Fast-aging versus mobile aged Caenorhabditis elegans siblings

Aged genetically identical hermaphrodites were sorted by mobility, and individuals in class C, considered fast-aging, were compared with siblings in class A. Each worm was lysed whole and measured individually by label-free proteomics, so differences reflect individual variation in aging rather than genotype or environment. Small heat shock proteins such as HSP-16.2, whose high levels in early adulthood usually predict a longer life, were found raised in the fast-aging worms, which the study takes as a sign of failing proteostasis.

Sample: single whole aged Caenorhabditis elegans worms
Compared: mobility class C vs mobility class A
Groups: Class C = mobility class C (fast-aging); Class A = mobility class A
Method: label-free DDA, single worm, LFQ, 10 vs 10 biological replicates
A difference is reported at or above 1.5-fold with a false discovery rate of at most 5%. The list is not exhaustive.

Of 1989 proteins compared, 76 were higher and 151 lower in “Class C” than in “Class A”.

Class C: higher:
Glycine rich superfamily member (C18D11.6) [Q86DA6]: 11-fold, 10/10 agree, q=8e-09
Notch ligand osm-11 (osm-11) [O45346]: 7-fold, 10/10 agree, q=1e-07
Aspartic protease 1 (asp-1) [G5EEI4]: 5.2-fold, 8/10 agree, q=0.01
C-type LECtin (clec-63) [O45444]: 3.3-fold, 8/9 agree, q=0.003
LYSozyme (lys-8) [Q09975]: 3.3-fold, 9/10 agree, q=0.001
C-type lectin domain-containing protein (clec-146) [B7WNB3]: 3-fold, 10/10 agree, q=2e-05
60S acidic ribosomal protein P2 (rla-2) [Q9U1X9]: 2.8-fold, 9/10 agree, q=0.0009
Histidine ammonia-lyase (haly-1) [Q20502]: 2.7-fold, 10/10 agree, q=4e-05
Barrier-to-autointegration factor 1 (baf-1) [Q03565]: 2.6-fold, 10/10 agree, q=0.002
Fatty Acid CoA Synthetase family (acs-11) [Q20264]: 2.5-fold, 10/10 agree, q=2e-06
Heat shock protein Hsp-16.1/Hsp-16.11 (hsp-16.1/hsp-16.2) [P34696]: 2.5-fold, 10/10 agree, q=0.004
Tubulin alpha-3 chain (mec-12) [P91910]: 2.5-fold, 10/10 agree, q=0.02
2-HydroxyAcyl-CoA Lyase 1 (hacl-1) [Q17474]: 2.4-fold, 10/10 agree, q=4e-05
Uncharacterized monothiol glutaredoxin F10D7.3 (F10D7.3) [Q19297]: 2.3-fold, 9/10 agree, q=0.002
VWFA domain-containing protein (CELE_K06G5.1) [Q9XUT9]: 2.3-fold, 8/10 agree, q=0.003
SCAVenger receptor (CD36 family) related (scav-3) [Q9XTT3]: 2.3-fold, 10/10 agree, q=0.003
INSulin related (C27B7.9) [Q7YTR9]: 2.3-fold, 9/10 agree, q=0.0004
DeHydrogenases, Short chain (dhs-9) [Q9N538]: 2.3-fold, 10/10 agree, q=0.002
Mammalian cell Death Associated Protein related (CELE_T28F4.5) [Q22850]: 2.2-fold, 9/9 agree, q=0.007
Perilipin-1 homolog (plin-1) [A8WHP8]: 2.1-fold, 10/10 agree, q=2e-05
LAMP family protein lmp-1 (lmp-1) [Q11117]: 2.1-fold, 10/10 agree, q=0.0001
CaeNaCin (Caenorhabditis bacteriocin) (cnc-6) [Q9N3V6]: 2-fold, 10/10 agree, q=0.006
Excitatory amino acid transporter (glt-1) [Q10901]: 2-fold, 9/10 agree, q=0.007
C-type LECtin (CELE_F28B4.3) [Q19853]: 1.9-fold, 9/10 agree, q=0.003
Probable mannose-6-phosphate isomerase (ZK632.4) [P34650]: 1.9-fold, 10/10 agree, q=4e-05
Cuticle collagen 8 (col-8) [P18833]: 1.8-fold, 8/8 agree, q=0.0002
Conserved regulator of innate immunity protein 3 (cri-3) [Q21018]: 1.8-fold, 9/10 agree, q=0.005
Innexin (inx-13) [O44887]: 1.8-fold, 9/10 agree, q=0.004
Decapping nuclease (CELE_M01G12.9) [O62317]: 1.8-fold, 10/10 agree, q=6e-05
Probable small nuclear ribonucleoprotein G (snr-7) [Q9N4G9]: 1.8-fold, 8/9 agree, q=0.02
C-type lectin domain-containing protein (clec-1) [Q22966]: 1.8-fold, 10/10 agree, q=0.007
DB domain-containing protein (CELE_F55H12.4) [P90889]: 1.8-fold, 9/10 agree, q=0.001
Probable prefoldin subunit 5 (pfd-5) [Q21993]: 1.8-fold, 10/10 agree, q=0.003
Secreted protein (CELE_F59B1.2) [O61880]: 1.8-fold, 10/10 agree, q=0.002
ADP-ribosylation factor 1-like 2 (arf-1) [Q10943]: 1.7-fold, 10/10 agree, q=0.0001
M20_dimer domain-containing protein (CELE_Y71H2AM.11) [Q9BL46]: 1.7-fold, 10/10 agree, q=0.0003
CC domain-containing protein (CELE_Y51H7C.13) [Q9N3I1]: 1.7-fold, 10/10 agree, q=0.0002
Ras-related protein Rab-2 (unc-108) [O01577]: 1.7-fold, 10/10 agree, q=3e-06
Transket_pyr domain-containing protein (bckd-1b) [Q93619]: 1.7-fold, 9/10 agree, q=0.03
Thymosin beta (tth-1) [O17389]: 1.7-fold, 10/10 agree, q=2e-05
DeHydrogenases, Short chain (CELE_R119.3) [O61709]: 1.7-fold, 6/6 agree, q=0.002
CLIP domain-containing serine protease (CELE_Y51H7C.1) [Q9N3I0]: 1.7-fold, 10/10 agree, q=0.0003
Amidase domain-containing protein (CELE_Y53F4B.18) [Q9NAB7]: 1.7-fold, 10/10 agree, q=0.002
GEI-4 (Four) Interacting protein (gfi-1) [Q94246]: 1.7-fold, 10/10 agree, q=0.002
Expressed conserved protein (CELE_M01H9.3) [Q5TYL1]: 1.7-fold, 9/9 agree, q=0.0006
Putative endoplasmic reticulum metallopeptidase 1-A (B0495.7) [Q09216]: 1.6-fold, 9/10 agree, q=0.02
DUF4440 domain-containing protein (CELE_R102.2) [Q21888]: 1.6-fold, 10/10 agree, q=0.001
CAAX prenyl protease 1 homolog (fce-1) [Q9XVE5]: 1.6-fold, 8/8 agree, q=0.002
Integrin beta pat-3 (pat-3) [Q27874]: 1.6-fold, 10/10 agree, q=0.002
Integrin-linked protein kinase homolog pat-4 (pat-4) [Q9TZC4]: 1.6-fold, 10/10 agree, q=0.0005
Aldo_ket_red domain-containing protein (CELE_Y39G8B.1) [Q9NAI5]: 1.6-fold, 10/10 agree, q=0.002
Uncharacterized protein F13E6.1 (F13E6.1) [P55326]: 1.6-fold, 10/10 agree, q=0.0004
Mitochondrial import inner membrane translocase subunit tim-13 (tin-13) [O45319]: 1.6-fold, 8/10 agree, q=0.02
Uridine and thymidine phosphorylase (upp-1) [Q23588]: 1.6-fold, 9/10 agree, q=0.005
Zinc phosphodiesterase ELAC protein 2 homolog (hoe-1) [O44476]: 1.6-fold, 10/10 agree, q=0.0007
BolA family protein (CELE_T12D8.10) [Q69ZI6]: 1.6-fold, 10/10 agree, q=0.002
Col_cuticle_N domain-containing protein (col-140) [Q19813]: 1.6-fold, 9/10 agree, q=0.04
TWinFilin actin binding protein homolog (twf-2) [Q20173]: 1.6-fold, 10/10 agree, q=0.004
Actin (act-5) [O45815]: 1.5-fold, 10/10 agree, q=0.0006
Uncharacterized protein C29G2.6 (C29G2.6) [O16887]: 1.5-fold, 9/10 agree, q=0.02
SH3 domain-containing protein (eps-8) [Q7YTG1]: 1.5-fold, 10/10 agree, q=0.007
Uterine Lumin Expressed/locailized (ule-3) [Q18947]: 1.5-fold, 8/10 agree, q=0.02
DUF19 domain-containing protein (C39E9.8) [Q7JLS6]: 1.5-fold, 10/10 agree, q=0.004
Bifunctional glyoxylate cycle protein (icl-1) [Q10663]: 1.5-fold, 10/10 agree, q=0.005
Basement membrane proteoglycan (unc-52) [H9G352]: 1.5-fold, 10/10 agree, q=0.0005
DUF148 domain-containing protein (CELE_Y47G6A.15) [Q65XX4]: 1.5-fold, 10/10 agree, q=7e-05
Tubulin alpha-2 chain (tba-2) [P34690]: 1.5-fold, 10/10 agree, q=0.0003
Stomatin-1 (sto-1) [Q19200]: 1.5-fold, 10/10 agree, q=0.005
Protein dhs-3 (dhs-3) [A5JYX5]: 1.5-fold, 10/10 agree, q=0.02

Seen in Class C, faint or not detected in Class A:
SCP domain-containing protein (scl-2) [Q20603]: 9/10 replicates
Uncharacterized protein (CELE_F45D3.4) [Q52GY5]: 9/10 replicates
Ground-like domain-containing protein (grd-5) [O16462]: 8/10 replicates
Probable splicing factor, arginine/serine-rich 6 (rsp-6) [Q18409]: 8/10 replicates
GCS light chain (CELE_E01A2.1) [Q966L2]: 10/10 replicates
Wrapper/Rega-1/Klingon homolog (wrk-1) [Q8MPV0]: 9/10 replicates
EGF-like domain-containing protein (CELE_R08E3.1) [Q7Z1P7]: 10/10 replicates

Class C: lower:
Nematode Polyprotein Allergen related (npa-1) [G5EF32]: 37-fold, 10/10 agree, q=4e-07
Periplasmic protein (CELE_E04F6.9) [Q19064]: 15-fold, 10/10 agree, q=3e-08
Fatty-acid and retinol-binding protein 2 (far-2) [P34383]: 13-fold, 10/10 agree, q=8e-06
Lipoprotein (CELE_Y71H2B.4) [Q9N4F0]: 12-fold, 5/5 agree, q=2e-07
Expressed conserved protein (CELE_F40F8.5) [H2L2A5]: 12-fold, 10/10 agree, q=4e-08
Fatty-acid and retinol-binding protein 1 (far-1) [P34382]: 10-fold, 9/9 agree, q=9e-07
DUF19 domain-containing protein (CELE_T28A11.2) [A5HU97]: 9.8-fold, 10/10 agree, q=8e-07
UPF0375 protein ule-4 (ule-4) [O62053]: 8.6-fold, 10/10 agree, q=8e-09
TransThyretin-Related family domain (ttr-25) [Q9XXQ6]: 7.7-fold, 10/10 agree, q=2e-07
Serine protease inhibitor swm-1 (swm-1) [Q18158]: 6.4-fold, 3/3 agree, q=3e-07
TransThyretin-Related family domain (ttr-24) [Q9XXR4]: 6.3-fold, 10/10 agree, q=2e-07
TransThyretin-Related family domain (ttr-36) [Q45EK1]: 6.2-fold, 10/10 agree, q=1e-05
Fatty acid-binding protein homolog 3 (lbp-3) [Q20222]: 6.1-fold, 10/10 agree, q=2e-06
TransThyretin-Related family domain (ttr-44) [E3W741]: 6.1-fold, 9/9 agree, q=1e-05
Cuticle protein (CELE_E04F6.8) [Q19063]: 5.8-fold, 10/10 agree, q=8e-09
Saposin B-type domain-containing protein (spp-2) [Q8MPX7]: 5.6-fold, 10/10 agree, q=9e-05
DUF19 domain-containing protein (CELE_D1086.1) [O17726]: 5.4-fold, 9/9 agree, q=2e-07
Fatty acid-binding protein homolog 2 (lbp-2) [Q20224]: 5.3-fold, 10/10 agree, q=5e-06
TransThyretin-Related family domain (ttr-47) [O61977]: 5-fold, 10/10 agree, q=2e-06
BPTI/Kunitz inhibitor domain-containing protein (CELE_K11D12.7) [O44622]: 5-fold, 2/2 agree, q=5e-07
Putative protein heh-1 (heh-1) [O17271]: 4.6-fold, 4/4 agree, q=1e-05
Neuropeptide-Like Protein (CELE_ZK813.7) [A5HU91]: 4.4-fold, 3/3 agree, q=0.001
Transthyretin-like protein 5 (ttr-5) [Q03575]: 4.3-fold, 10/10 agree, q=1e-07
Fatty Acid/Retinol binding protein (far-6) [Q9XUB7]: 4.3-fold, 10/10 agree, q=5e-06
Vitellogenin-1 (vit-1) [P55155]: 4.3-fold, 10/10 agree, q=0.001
Secreted protein (CELE_ZK856.7) [Q23642]: 4.3-fold, 8/8 agree, q=1e-08
Vitellogenin-4 (vit-4) [P18947]: 4.3-fold, 10/10 agree, q=0.002
Prion-like-(Q/N-rich)-domain-bearing protein (pqn-24) [O01876]: 4.2-fold, 8/8 agree, q=8e-07
SERPIN domain-containing protein (srp-1) [G5EE40]: 4.2-fold, 8/8 agree, q=3e-05
Nose resistant to fluoxetine protein 5 (nrf-5) [Q93796]: 4.1-fold, 10/10 agree, q=1e-07
DUF148 domain-containing protein (CELE_K02F3.9) [Q21151]: 4-fold, 9/9 agree, q=3e-07
Galectin (lec-5) [G5EFI4]: 4-fold, 10/10 agree, q=5e-07
Steroidogenic acute regulatory-like protein 1 (strl-1) [O17883]: 3.9-fold, 8/8 agree, q=9e-06
Peptidase S1 domain-containing protein (CELE_F48E3.4) [Q9GPA1]: 3.8-fold, 10/10 agree, q=5e-06
Zwei Ig domain protein zig-7 (zig-7) [O44730]: 3.8-fold, 2/2 agree, q=7e-05
T20D4.11-like domain-containing protein (CELE_F08D12.7) [P91230]: 3.7-fold, 4/4 agree, q=4e-05
Chitinase-like protein C25A8.4 (cht-3) [Q18143]: 3.7-fold, 10/10 agree, q=2e-05
WD_REPEATS_REGION domain-containing protein (CELE_Y41C4A.32) [A0A1D3PDA8]: 3.7-fold, 8/8 agree, q=1e-05
Cys_knot domain-containing protein (CELE_T23B12.8) [G5EEJ3]: 3.7-fold, 3/3 agree, q=2e-05
Vitellogenin-5 (vit-5) [P06125]: 3.7-fold, 10/10 agree, q=0.0009
D-aspartate oxidase 3 (ddo-3) [O01739]: 3.6-fold, 10/10 agree, q=1e-05
TransThyretin-Related family domain (ttr-48) [Q23378]: 3.6-fold, 10/10 agree, q=5e-05
Cystatin cpi-1 (cpi-1) [G5EDZ9]: 3.5-fold, 10/10 agree, q=1e-08
Uncharacterized protein F08B12.4 (F08B12.4) [Q19191]: 3.3-fold, 10/10 agree, q=4e-07
Putative metalloproteinase inhibitor tag-225 (tag-225) [Q21265]: 3.2-fold, 10/10 agree, q=5e-07
DUF148 domain-containing protein (C42D4.1) [Q18577]: 3.2-fold, 10/10 agree, q=1e-05
Vitellogenin-3 (vit-3) [Q9N4J2]: 3.2-fold, 10/10 agree, q=0.004
Vitellogenin-2 (vit-2) [P05690]: 3.1-fold, 10/10 agree, q=0.0006
Vitellogenin-6 (vit-6) [P18948]: 3-fold, 10/10 agree, q=0.001
Downstream Of DAF-16 (Regulated by DAF-16) (dod-23) [Q20615]: 3-fold, 8/9 agree, q=0.009
Uncharacterized protein B0403.3 (B0403.3) [Q11077]: 3-fold, 10/10 agree, q=7e-05
F-spondin (spon-1) [Q19305]: 3-fold, 9/9 agree, q=3e-05
Fatty Acid/Retinol binding protein (far-3) [Q19478]: 3-fold, 9/10 agree, q=0.004
Cathepsin Z-1 (cpz-1) [G5EGP8]: 3-fold, 10/10 agree, q=2e-05
TransThyretin-Related family domain (ttr-35) [Q19694]: 3-fold, 5/5 agree, q=5e-05
Mcl1_mid domain-containing protein (ctf-4) [Q19520]: 2.9-fold, 5/5 agree, q=0.009
Transthyretin-like protein 16 (ttr-16) [P55955]: 2.9-fold, 10/10 agree, q=0.0001
PAW domain-containing protein (CELE_Y50D4B.4) [A0A0K3ASH9]: 2.9-fold, 8/8 agree, q=7e-05
DUF19 domain-containing protein (C04E12.2) [O76679]: 2.9-fold, 3/3 agree, q=0.001
Salivary glue protein Sgs-3-like (CELE_D1086.10) [Q5FC40]: 2.8-fold, 10/10 agree, q=9e-07
BPTI/Kunitz inhibitor domain-containing protein (CELE_K11D12.13) [Q4R127]: 2.8-fold, 7/7 agree, q=5e-07
Chitin-binding type-2 domain-containing protein (C39D10.7) [Q18529]: 2.8-fold, 10/10 agree, q=5e-05
ASC-1 (trip-4) [G5EDK1]: 2.7-fold, 8/8 agree, q=0.0002
TransThyretin-Related family domain (ttr-51) [O62289]: 2.7-fold, 10/10 agree, q=2e-06
DUF19 domain-containing protein (CELE_ZK105.1) [Q965Z4]: 2.7-fold, 10/10 agree, q=1e-05
TransThyretin-Related family domain (ttr-6) [O17345]: 2.6-fold, 10/10 agree, q=1e-05
Tyramine beta-hydroxylase (tbh-1) [Q9XTQ6]: 2.6-fold, 10/10 agree, q=7e-05
DUF19 domain-containing protein (CELE_D1086.3) [O17725]: 2.6-fold, 10/10 agree, q=0.0006
Activin_recp domain-containing protein (CELE_Y4C6B.7) [V6CKD2]: 2.5-fold, 3/3 agree, q=0.004
TEP (ThiolEster containing Protein) (tep-1) [O46015]: 2.5-fold, 10/10 agree, q=9e-06
PERMeable eggshell (perm-2) [O44145]: 2.5-fold, 10/10 agree, q=0.0002
Legumain (lgmn-1) [G5EBF4]: 2.5-fold, 10/10 agree, q=0.0001
Transposase (B0513.4) [O45227]: 2.5-fold, 10/10 agree, q=0.0002
Saposin B-type domain-containing protein (spp-9) [Q22776]: 2.5-fold, 10/10 agree, q=0.002
Protein bicaudal D homolog (bicd-1) [V6CJ04]: 2.4-fold, 9/9 agree, q=8e-05
TransThyretin-Related family domain (ttr-45) [Q2EEM8]: 2.4-fold, 10/10 agree, q=2e-06
DUF19 domain-containing protein (CELE_Y43F8B.11) [Q9XWY1]: 2.4-fold, 3/3 agree, q=0.002
DUF19 domain-containing protein (CELE_D1086.11) [C6KRN4]: 2.4-fold, 10/10 agree, q=1e-05
TransThyretin-Related family domain (ttr-41) [Q86NH9]: 2.3-fold, 9/9 agree, q=0.0002
Phospholipase A2 (CELE_Y69A2AL.2) [Q3V5J7]: 2.3-fold, 3/3 agree, q=0.01
SERPIN domain-containing protein (srp-7) [G5EBT3]: 2.2-fold, 10/10 agree, q=5e-06
Liprin-alpha (syd-2) [Q21049]: 2.2-fold, 10/10 agree, q=0.006
MD-2-related lipid-recognition domain-containing protein (C17F4.7) [Q9BKP8]: 2.2-fold, 5/5 agree, q=0.03
Conserved Cysteine/Glycine domain protein (ccg-1) [Q9NA39]: 2.2-fold, 10/10 agree, q=5e-07
Cystatin cpi-2 (cpi-2) [G5ECM9]: 2.2-fold, 10/10 agree, q=5e-07
Abnormal cell migration protein 18-like fibronectin type I domain-containing protein (CELE_F25E2.2) [G4SF79]: 2.2-fold, 10/10 agree, q=0.001
Beta-hexosaminidase A (hex-1) [Q22492]: 2.2-fold, 10/10 agree, q=2e-06
TIL domain-containing protein (C25E10.8) [Q18157]: 2.2-fold, 10/10 agree, q=0.0001
PERMeable eggshell (perm-4) [O44144]: 2.2-fold, 10/10 agree, q=0.0001
SYstemic Stress signaling Mediator (sysm-1) [Q22714]: 2.1-fold, 5/5 agree, q=0.002
N-acetylglucosamine-6-phosphate deacetylase (F59B2.3) [P34480]: 2.1-fold, 7/7 agree, q=0.02
ADP/ATP translocase (ant-1.2) [O01813]: 2.1-fold, 6/6 agree, q=0.002
PDGF_2 domain-containing protein (pvf-1) [Q9N413]: 2.1-fold, 10/10 agree, q=0.0005
DUF19 domain-containing protein (CELE_D1086.6) [O17729]: 2.1-fold, 9/9 agree, q=2e-07
Endoribonuclease endu-1 (endu-1) [Q21109]: 2.1-fold, 10/10 agree, q=6e-06
NTR domain-containing protein (timp-1) [Q21267]: 2.1-fold, 9/10 agree, q=0.002
GLPGLI family protein (CELE_K08C7.6) [G5EBP0]: 2.1-fold, 4/4 agree, q=0.0006
TIL domain-containing protein (CELE_F47G3.4) [G4S7A1]: 2.1-fold, 10/10 agree, q=0.003
EGF-like domain-containing protein (him-4) [A0A4V0IK01]: 2-fold, 10/10 agree, q=0.0002
Intestinal acid PHOsphatase (pho-14) [O17373]: 2-fold, 8/10 agree, q=0.004
Laminin EGF-like domain-containing protein (CELE_VC5.2) [Q9TYU4]: 2-fold, 6/6 agree, q=0.0002
DUF19 domain-containing protein (CELE_Y57G11B.5) [O18224]: 2-fold, 10/10 agree, q=0.001
Cathepsin B-like cysteine proteinase 6 (cpr-6) [P43510]: 2-fold, 10/10 agree, q=0.0006
Nanos-type domain-containing protein (nos-3) [O18218]: 2-fold, 6/6 agree, q=0.007
Uncharacterized protein ZC412.3 (ZC412.3) [Q23307]: 2-fold, 7/7 agree, q=8e-06
DAF-16/FOXO Controlled, germline Tumor affecting (dct-16) [Q9XX57]: 1.9-fold, 10/10 agree, q=5e-05
SaPosin-like Protein family (spp-10) [Q4JFH6]: 1.9-fold, 10/10 agree, q=1e-05
Regulator of Microtubule Dynamics (rmd-6) [Q966G0]: 1.9-fold, 8/10 agree, q=0.02
Peroxidase skpo-1 (skpo-1) [Q20616]: 1.9-fold, 9/10 agree, q=0.001
Aldedh domain-containing protein (alh-10) [Q18822]: 1.8-fold, 9/10 agree, q=0.02
Prolyl carboxy peptidase like protein 5 (pcp-5) [P34676]: 1.8-fold, 10/10 agree, q=0.0007
Follistatin-like domain-containing protein (CELE_Y69H2.3) [A8WI97]: 1.8-fold, 10/10 agree, q=2e-05
Toxin (C04H5.7) [A5Z2V2]: 1.8-fold, 10/10 agree, q=0.002
Beta-galactosidase (bgal-1) [Q27526]: 1.7-fold, 10/10 agree, q=0.02
P-type domain-containing protein (aagr-2) [Q21750]: 1.7-fold, 10/10 agree, q=0.0002
MercaptoPyruvate SulfurTransferase homolog (mpst-6) [G5ECA0]: 1.7-fold, 8/9 agree, q=0.02
Protein Up-regulated in Daf-2(Gf) (pud-2.1) [G5EBF3]: 1.7-fold, 10/10 agree, q=0.009
C6 domain-containing protein (CELE_Y47G6A.33) [A5A8P5]: 1.7-fold, 8/8 agree, q=0.005
UDP-glucuronosyltransferase (ugt-22) [Q9U3Q6]: 1.7-fold, 10/10 agree, q=0.003
Saposin B-type domain-containing protein (spp-14) [Q2XN18]: 1.7-fold, 9/10 agree, q=0.02
Saposin B-type domain-containing protein (spp-15) [Q9BIC4]: 1.7-fold, 10/10 agree, q=0.001
Retinoid-inducible serine carboxypeptidase (CELE_Y32F6A.5) [G5EDP0]: 1.7-fold, 10/10 agree, q=0.0005
Uncharacterized protein C44B7.5 (C44B7.5) [Q18594]: 1.7-fold, 10/10 agree, q=0.0007
PUD1_2 domain-containing protein (pud-1.2) [G5EET8]: 1.7-fold, 8/8 agree, q=0.007
Probable S-adenosylmethionine synthase 1 (sams-1) [O17680]: 1.7-fold, 10/10 agree, q=0.003
CUB_2 domain-containing protein (CELE_F35E12.6) [O02358]: 1.7-fold, 2/2 agree, q=0.02
Cell death-related nuclease 2 (crn-2) [G5EG18]: 1.6-fold, 10/10 agree, q=0.001
MYOsin heavy chain structural genes (myo-5) [Q21000]: 1.6-fold, 10/10 agree, q=0.0004
Large ribosomal subunit protein eL21 (rpl-21) [P34334]: 1.6-fold, 10/10 agree, q=8e-06
Structural maintenance of chromosomes protein 1 (him-1) [O01789]: 1.6-fold, 6/6 agree, q=0.02
DUF19 domain-containing protein (CELE_F54F7.3) [Q20790]: 1.6-fold, 9/10 agree, q=0.006
DUF148 domain-containing protein (CELE_ZK822.2) [Q23614]: 1.6-fold, 10/10 agree, q=0.004
Dauer Up-Regulated (dur-1) [H9G2U2]: 1.6-fold, 9/10 agree, q=0.0009
Fatty acid-binding protein homolog 5 (lbp-5) [O01814]: 1.6-fold, 5/5 agree, q=0.006
MICOS complex subunit MIC60-2 (immt-2) [Q9XXN2]: 1.6-fold, 7/7 agree, q=0.004
Glucuronosyltransferase (ugt-31) [Q86S61]: 1.6-fold, 10/10 agree, q=0.004
DUF19 domain-containing protein (CELE_F55B11.3) [O17893]: 1.6-fold, 9/10 agree, q=0.03
40S ribosomal protein S29 (rps-29) [P90983]: 1.6-fold, 10/10 agree, q=0.004
Cathepsin L-like (cpl-1) [O45734]: 1.6-fold, 9/10 agree, q=0.02
DUF19 domain-containing protein (CELE_F55B11.2) [O17891]: 1.5-fold, 8/10 agree, q=0.01
Uterine Lumin Expressed/locailized (ule-2) [Q067X2]: 1.5-fold, 10/10 agree, q=0.02
Protein disulfide-isomerase (CELE_Y49E10.4) [Q9XTU8]: 1.5-fold, 8/10 agree, q=0.04
40S ribosomal protein S30 (rps-30) [Q18231]: 1.5-fold, 10/10 agree, q=0.01
Slit-like 3 protein (CELE_Y53H1B.2) [G5EDV7]: 1.5-fold, 10/10 agree, q=0.0001

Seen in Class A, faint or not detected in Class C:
UPF0376 protein F10G2.1 (F10G2.1) [Q22957]: 9/10 replicates
DUF19 domain-containing protein (CELE_D1086.12) [B5U8P0]: 10/10 replicates
TIL domain-containing protein (C25E10.10) [Q18159]: 9/10 replicates
DUF19 domain-containing protein (CELE_Y57G11C.40) [Q7YTI7]: 10/10 replicates
PAW domain-containing protein (CELE_F35F10.1) [Q9GYT3]: 10/10 replicates
Cathepsin B-like cysteine proteinase 5 (cpr-5) [P43509]: 9/10 replicates
LRRCT domain-containing protein (lron-7) [H2L0D5]: 9/10 replicates

Secreted proteins dominate the decreases in fast-aging worms, including the polyprotein allergen npa-1, fatty acid/retinol-binding proteins far-1 and far-2, several transthyretin-related proteins and vitellogenins. Lysosomal components such as aspartic protease asp-1 and lmp-1 are higher, as are small heat shock proteins hsp-16.1/16.2.